**yvbI (Uncharacterized protein YvbI), Bacillus subtilis**

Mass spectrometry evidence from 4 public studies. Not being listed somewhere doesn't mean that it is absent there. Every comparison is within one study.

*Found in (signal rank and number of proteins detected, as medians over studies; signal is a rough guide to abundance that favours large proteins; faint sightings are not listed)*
cultured cells: no. 800 of 1600 (3 studies, 570 to 1100)

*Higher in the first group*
rsbRA and rsbS stop codons with other stressosome component deletions vs wild type, untreated [Bacillus subtilis PY79 cells with stop codons in rsbRA and rsbS and deletion of other stressosome components vs Bacillus subtilis PY79 wild-type cells]: 1.5x (n=3)

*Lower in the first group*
ymcA deletion vs wild type, late exponential phase [Bacillus subtilis 168 cells grown in LB]: 1.8x (n=4)
20 h vs 8 h of biofilm growth [pellicle biofilm of Bacillus subtilis NCIB 3610]: 6.7x (n=3)
32 h vs 8 h of biofilm growth [pellicle biofilm of Bacillus subtilis NCIB 3610]: 8.6x (n=3)